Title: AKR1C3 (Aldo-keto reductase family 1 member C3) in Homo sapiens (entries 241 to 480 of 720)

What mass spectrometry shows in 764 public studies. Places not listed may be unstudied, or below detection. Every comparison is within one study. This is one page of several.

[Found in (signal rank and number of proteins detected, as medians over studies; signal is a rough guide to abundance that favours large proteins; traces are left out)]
- type 1 skeletal muscle fibers | #780 of 1900 (1 study)
- SUM159PT cells | #1400 of 5600 (6 studies, 490 to 2600)
- carotid artery | #850 of 2200 (1 study)
- luminal progenitor cells | #1400 of 5800 (1 study)
- alveoli | #690 of 1400 (1 study)
- OECM-1 cells | #1500 of 6700 (1 study)
- Calu-3 cells | #1600 of 7400 (2 studies, 1000 to 2200)
- DU145 cells | #1500 of 6200 (2 studies, 1400 to 1500)
- IMR-90 cells | #1700 of 8500 (1 study)
- meningioma | #870 of 2100 (1 study)
- bronchial epithelial cells (Homo sapiens with Severe acute respiratory syndrome coronavirus 2) | #1400 of 5400 (1 study)
- NLF cells | #1100 of 3600 (1 study)
- liver endothelial cells | #1800 of 8400 (1 study)
- left atrium | #1400 of 5300 (1 study)
- Panc-1 cells | #1500 of 5900 (2 studies, 600 to 2400)
- MAST109 cells | #1800 of 8700 (1 study)
- dermal lymphatic endothelial cells | #1300 of 4600 (1 study)
- SiHa cells | #740 of 1400 (1 study)
- nasal mucosa | #1200 of 4000 (1 study)
- MDA-MB-231 cells | #1400 of 4900 (26 studies, middle half 810 to 2700)
- KM12L4a cells | #1500 of 5600 (1 study)
- lymph node perfusate | #770 of 1500 (1 study)
- fibroblastic foci | #1000 of 2700 (1 study)
- skeletal muscle fibers | #970 of 2300 (4 studies, 650 to 1700)
- skin organoid epidermis | #1700 of 7100 (1 study)
- HaCaT cells | #1400 of 4900 (4 studies, 1200 to 5500)
- mammary gland | #630 of 950 (1 study)
- PSN1 cells | #1900 of 8900 (1 study)
- blood outgrowth endothelial cells | #1900 of 8300 (1 study)
- dorsolateral prefrontal cortex | #1100 of 2800 (1 study)
- gastric tumor tissue immune cells | #850 of 1600 (1 study)
- brain | #1500 of 4900 (4 studies, 580 to 2800)
- skeletal muscle | #1000 of 2300 (10 studies, middle half 900 to 1400)
- exocrine pancreas parenchyma | #1000 of 2500 (1 study)
- SW48 cells | #1200 of 3400 (1 study)
- epidermis | #680 of 1000 (1 study)
- cervical squamous cell carcinoma cells | #1700 of 6300 (1 study)
- proximal colon | #850 of 1600 (1 study)
- olfactory bulb | #1200 of 3000 (2 studies, 820 to 1500)
- adrenal medulla | #1100 of 2400 (1 study)
- interventricular septum | #1600 of 5400 (1 study)
- SK-N-BE(2)-C cells | #1500 of 4700 (1 study)
- bile duct | #1200 of 2800 (2 studies, 160 to 2200)
- testis | #1000 of 2000 (1 study)
- proximal tubular epithelial cells | #1800 of 6400 (1 study)
- AML blasts | #1700 of 5800 (2 studies, 1400 to 2000)
- myotubes | #1400 of 3700 (2 studies, 1300 to 1400)
- breast tumor | #1600 of 4900 (3 studies, 280 to 1600)
- prostate cancer cells | #2200 of 9600 (1 study)
- prefrontal cortex | #1600 of 5100 (2 studies, 1100 to 2200)
- pancreatic islets | #1600 of 4700 (3 studies, 590 to 2200)
- CD4+CCR6+ T cells | #1600 of 5000 (1 study)
- tumor | #1800 of 6200 (1 study)
- H4 cells | #1700 of 5100 (1 study)
- substantia nigra | #1700 of 5000 (2 studies, 1500 to 1900)
- bone marrow mesenchymal progenitor cells | #1400 of 3500 (1 study)
- epiretinal membrane | #800 of 1200 (1 study)
- carotid atherosclerotic plaque | #1300 of 3000 (2 studies, 700 to 1900)
- left ventricle | #1700 of 5000 (3 studies, 1600 to 2800)
- BE(2)-C cells | #1800 of 5400 (2 studies, 460 to 3100)
- appendix | #1100 of 2000 (1 study)
- pancreatic stroma | #1100 of 2000 (1 study)
- EGI-1 cells | #1800 of 5800 (1 study)
- SCaBER cells | #1800 of 5400 (1 study)
- RT-112 cells | #1200 of 2600 (2 studies)
- RERF-LC-KJ cells | #1400 of 3300 (1 study)
- bone marrow | #1600 of 3800 (2 studies, 1300 to 1800)
- osteoblasts | #2100 of 7100 (1 study)
- anterior lens capsule | #1900 of 5500 (1 study)
- urine | #1200 of 2200 (3 studies, 980 to 1200)
- right atrium | #1900 of 5200 (2 studies, 1200 to 2500)
- gingiva | #970 of 1400 (1 study)
- lung tumor | #1800 of 4700 (5 studies, 1200 to 2800)
- bone marrow stromal stem cells | #1600 of 3700 (1 study)
- parietal cortex | #1600 of 3700 (1 study)
- MEG-01 cells | #2200 of 7300 (2 studies, 1800 to 2600)
- temporal cortex | #1800 of 4800 (2 studies, 1400 to 2300)
- Huh7 cells (Homo sapiens with Severe acute respiratory syndrome coronavirus 2) | #1700 of 4200 (1 study)
- pancreatic ductal adenocarcinoma cells | #1000 of 1400 (1 study)
- tear fluid | #1500 of 3100 (3 studies, 220 to 1500)
- cardiac endothelial cells | #2400 of 8400 (1 study)
- SET-2 cells | #2100 of 5900 (1 study)
- T cells | #1900 of 5300 (2 studies, 1500 to 2400)
- hippocampal graft (Homo sapiens with Mus musculus) | #2300 of 7600 (1 study)
- bronchoalveolar lavage fluid | #1200 of 2000 (3 studies, 270 to 2400)
- SK-N-BE(2) cells | #2000 of 5600 (1 study)
- KBM-7 cells | #2400 of 7500 (1 study)
- SUIT-2.028 cells | #1200 of 1700 (1 study)
- PC-3 cells | #2300 of 6600 (6 studies, 1500 to 3300)
- premotor cortex | #1700 of 3700 (1 study)
- LX-2 cells | #2400 of 7300 (2 studies)
- mural thrombus | #1200 of 1700 (1 study)
- femoral artery | #1700 of 3600 (1 study)
- MCF7 cells | #1800 of 4200 (16 studies, middle half 1300 to 2500)
- dentate gyrus | #2000 of 4900 (1 study)
- bone marrow stromal cells | #1500 of 2800 (2 studies, 860 to 2100)
- SK-N-BE(2) cells (Homo sapiens with Human alphaherpesvirus 3) | #2100 of 5600 (1 study)
- K562 cells | #2300 of 6500 (12 studies, middle half 830 to 3400)
- thymus | #1600 of 3100 (1 study)
- heart | #1900 of 4400 (2 studies, 1300 to 2500)
- tumor interstitial fluid | #1400 of 2200 (1 study)
- head and neck squamous cell carcinoma tumor | #2800 of 9200 (1 study)
- lung adenocarcinoma cells | #2400 of 7100 (2 studies, 510 to 4400)
- midbrain organoids | #2300 of 6300 (1 study)
- frontal cortex | #1900 of 4100 (3 studies, 1800 to 2100)
- ARPE-19 cells | #2400 of 6600 (2 studies, 1800 to 3000)
- SGBS preadipocytes | #1500 of 2600 (1 study)
- KM12C cells | #2500 of 6800 (1 study)
- monocyte-derived macrophages | #2100 of 4700 (2 studies, 1200 to 2900)
- right ventricle myocardium | #1600 of 2600 (1 study)
- HT-1080 cells | #2200 of 5000 (3 studies, 670 to 3200)
- pancreatic tumor stroma | #1300 of 1900 (1 study)
- glioblastoma tumor | #1700 of 3100 (1 study)
- mesenchymal stem cells | #2600 of 6900 (2 studies, 1200 to 4000)
- AC16 cells (Homo sapiens with Severe acute respiratory syndrome coronavirus 2) | #2100 of 4400 (1 study)
- LM2 cells | #2700 of 7400 (1 study)
- bone marrow mesenchymal stromal cells | #2200 of 4800 (2 studies, 1900 to 2400)
- dental pulp stem cells | #2100 of 4400 (1 study)
- low-grade serous ovarian carcinoma cell lines | #2300 of 5500 (1 study)
- H441 cells | #2800 of 7600 (1 study)
- fibroblasts | #2200 of 4700 (3 studies, 1900 to 2900)
- HPDE cells | #1600 of 2500 (1 study)
- Capan-2 cells | #1900 of 3600 (2 studies, 1300 to 2500)
- Ishikawa cells | #2400 of 5400 (2 studies, 660 to 4100)
- UM-UC-3 cells | #2400 of 5200 (1 study)
- foreskin fibroblasts | #2800 of 7200 (1 study)
- tonsil | #2000 of 3600 (2 studies, 1200 to 2800)
- colon submucosa/wall | #1800 of 3000 (1 study)
- bone marrow mesenchymal stem cells | #2500 of 5500 (2 studies, 1500 to 3400)
- occipital cortex | #2000 of 3800 (1 study)
- LPS141 cells | #2700 of 6600 (1 study)
- glioblastoma primary cells | #1900 of 3200 (1 study)
- MM.1S cells | #2800 of 6800 (5 studies, 2000 to 3400)
- temporal lobe | #2100 of 3800 (1 study)
- peripheral blood leukemia cells | #2600 of 5600 (3 studies, 2400 to 2900)
- PEO1 cells | #2700 of 6300 (1 study)
- MFM223 and MDA-MB-231 cells | #2900 of 6900 (1 study)
- NCI-H1975 cells | #2600 of 5500 (2 studies, 1200 to 3900)
- JSQ-3 cells | #2000 of 3300 (1 study)
- ovarian tumor | #3000 of 7300 (3 studies, 1100 to 3500)
- ovarian clear cell carcinoma cells | #2700 of 6100 (1 study)
- low-grade serous ovarian cancer cells | #2000 of 3400 (1 study)
- QH cells | #2100 of 3500 (1 study)
- U937 cells | #2900 of 6800 (2 studies, 1700 to 4100)
- BxPC-3 cells | #2000 of 3300 (3 studies, 1100 to 2100)
- right atrial appendage | #2200 of 3900 (1 study)
- brain microvascular endothelial cells | #2600 of 5300 (3 studies, 1900 to 3600)
- medulloblastoma tumor | #3300 of 8300 (1 study)
- kidney tubules | #2600 of 5000 (1 study)
- MDA-MB-468 cells | #3400 of 8800 (2 studies, 1600 to 5200)
- diffuse intrinsic pontine glioma cells | #2300 of 4100 (1 study)
- Ewing sarcoma xenograft tumors (Homo sapiens with Mus musculus) | #2700 of 5600 (1 study)
- SCC61 cells | #2100 of 3300 (1 study)
- cerebellum | #2300 of 3800 (2 studies, 2100 to 2400)
- A375 cells | #2900 of 6100 (9 studies, middle half 1900 to 3900)
- KCNR cells | #3500 of 8700 (1 study)
- DLD-1 cells | #3300 of 7800 (2 studies, 2600 to 4100)
- peripheral blood AML blasts | #2800 of 5500 (1 study)
- heart left ventricle | #2500 of 4300 (4 studies, 780 to 3500)
- SW480 cells | #3500 of 8200 (2 studies, 1800 to 5200)
- Tig120 fibroblasts | #2300 of 3500 (1 study)
- umbilical vein endothelial cells | #2900 of 5600 (2 studies, 2600 to 3200)
- HFFF-TERT fibroblasts (Homo sapiens with human cytomegalovirus) | #3000 of 5800 (1 study)
- 3D bone model | #2200 of 3300 (1 study)
- dermal microvascular endothelial cells | #3200 of 6500 (1 study)
- iPSC-derived cardiomyocyte differentiation culture | #2600 of 4400 (1 study)
- medulloblastoma | #3500 of 7700 (2 studies, 3200 to 3800)
- SeAx cells | #2400 of 3500 (1 study)
- HFFF-TERT fibroblasts (Homo sapiens with Human betaherpesvirus 5) | #3400 of 7000 (2 studies, 2500 to 4200)
- cancer cell lines | #3300 of 6600 (1 study)
- HPNE cells | #2900 of 4900 (1 study)
- KG-1a cells | #3200 of 6000 (1 study)
- oral squamous cell carcinoma | #2800 of 4600 (1 study)
- AC16 cells | #3400 of 6500 (2 studies, 3300 to 3500)
- RCC4 cells | #3400 of 6300 (1 study)
- entorhinal cortex | #3000 of 4800 (1 study)
- EA.hy926 cells | #3800 of 7900 (2 studies, 1900 to 5700)
- liver sinusoidal endothelial cells | #3600 of 6800 (1 study)
- A431 cells | #2900 of 4400 (1 study)
- HUVEC | #4000 of 8500 (3 studies, 4000 to 5200)
- temporal artery | #2800 of 4200 (1 study)
- acute myeloid leukemia cells | #2900 of 4300 (1 study)
- Mast97 cells | #4200 of 8700 (1 study)
- Jurkat cells | #3600 of 6700 (2 studies, 3400 to 3900)
- fibroblasts (Homo sapiens with Human betaherpesvirus 5) | #3700 of 6900 (1 study)
- differentiated neural progenitor cells | #3400 of 5900 (1 study)
- DAOY cells | #3500 of 5900 (2 studies, 2900 to 4000)
- SU.86.86 cells | #4100 of 7900 (1 study)
- A375R cells | #3500 of 5600 (1 study)
- U2OS cells | #3900 of 7200 (6 studies, 2800 to 5000)
- SNU-C5 cells (Homo sapiens with Escherichia coli) | #4500 of 9100 (1 study)
- craniopharyngioma | #3400 of 5300 (1 study)
- SNU-C5 cells | #4300 of 8000 (1 study)
- cultured cancer cells | #4400 of 8300 (1 study)
- GP2d cells | #3800 of 6200 (1 study)
- pancreatic duct-like organoids | #3400 of 5200 (2 studies, 2700 to 4200)
- osteosarcoma cells | #4000 of 7100 (1 study)
- synovial membrane | #4000 of 7000 (1 study)
- giant cell tumor of bone cells | #4100 of 7000 (1 study)
- SH-SY5Y cells | #4400 of 8100 (4 studies, 1200 to 5500)
- fibroblasts (Homo sapiens with human cytomegalovirus) | #4000 of 6600 (1 study)
- Ramos cells | #4000 of 6600 (1 study)
- placenta barrier model | #4200 of 7000 (1 study)
- astrocytes | #3800 of 5600 (1 study)
- LNCaP cells | #4500 of 7400 (2 studies, 3800 to 5200)
- TT cells | #4800 of 8100 (1 study)
- induced pluripotent stem cells | #4800 of 7500 (6 studies, 3700 to 5900)
- HCT116 cells | #5400 of 9100 (2 studies, 3600 to 7300)
- embryoid bodies | #5600 of 9500 (1 study)
- hESC-derived organoids | #4900 of 7200 (1 study)
- T-REx-293 cells | #5500 of 8900 (1 study)
- OPM-2 cells | #5200 of 8100 (1 study)
- brain endothelial cells | #5400 of 8500 (1 study)
- iPSC-derived retinal pigment epithelium | #5200 of 7600 (1 study)
- LP-1 cells | #5400 of 8100 (1 study)
- lung endothelial cells | #5500 of 8500 (1 study)
- kidney endothelial cells | #5900 of 8500 (1 study)

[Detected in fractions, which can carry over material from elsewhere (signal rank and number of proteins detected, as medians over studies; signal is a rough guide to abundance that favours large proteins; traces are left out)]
- A549 cells, cytosol | #3 of 210 (1 study)
- SiHa cells, cytoplasm | #12 of 2200 (1 study)
- A549 cells, cytosol (Homo sapiens with Influenza A virus) | #12 of 240 (1 study)
- MHCC97L cells, extracellular vesicles | #48 of 1500 (1 study)
- MIHA cells, extracellular vesicles | #72 of 1800 (1 study)
- gastric mucus, mucus | #58 of 970 (1 study)
- MHCCLM3 cells, extracellular vesicles | #75 of 1500 (1 study)
- nasal epithelial cells, mucus | #130 of 4000 (1 study)
- bronchial epithelial cells, mucus | #160 of 4000 (1 study)
- A549 cells, culture medium | #150 of 2900 (2 studies, 94 to 210)
- pancreatic ductal adenocarcinoma cells, secretome | #170 of 3100 (1 study)
- liver, RIPA-soluble fraction | #160 of 2200 (1 study)
- MHCC97L cells, culture medium | #120 of 1100 (1 study)
- HT-29 cells, culture medium | #170 of 2200 (1 study)
- T98G cells, culture medium | #77 of 450 (1 study)
- pancreatic cancer stem cells, culture medium | #140 of 1400 (1 study)
- spinal cord, synaptoneurosomes | #280 of 5500 (1 study)
- A549 cells, late endosomes (Homo sapiens with Influenza A virus) | #320 of 7200 (1 study)
- HepaRG cells, culture medium | #61 of 260 (1 study)
- liver, RIPA-insoluble fraction | #150 of 1600 (1 study)
- A549 cells, early endosomes (Homo sapiens with Influenza A virus) | #340 of 7400 (1 study)
- pancreatic cancer cell lines, cell surface | #230 of 3600 (1 study)
- HepG2 cells, culture medium | #130 of 1100 (1 study)